# 5575986 Dihydrolipoyllysine-residue succinyltransferase component of 2-oxoglutarate dehydrogenase complex, mitochondrial in Aedes aegypti [A0A6I8T705]

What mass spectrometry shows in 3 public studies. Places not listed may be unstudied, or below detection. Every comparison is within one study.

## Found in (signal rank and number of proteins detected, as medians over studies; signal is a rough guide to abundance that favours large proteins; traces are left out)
* testis (Aedes aegypti with Wolbachia pipientis); rank 240 of 2400 (1 study)
* larva; rank 250 of 860 (1 study)
* Aag-2 cells; rank 360 of 1400 (1 study)
* Aag-2 cells (Aedes aegypti with Chikungunya virus); rank 390 of 1300 (1 study)
* embryo (Aedes aegypti with Wolbachia pipientis); rank 600 of 1000 (1 study)

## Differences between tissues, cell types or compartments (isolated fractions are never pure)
* early embryo vs testis [Aedes aegypti]: 3.6-fold lower (n=3)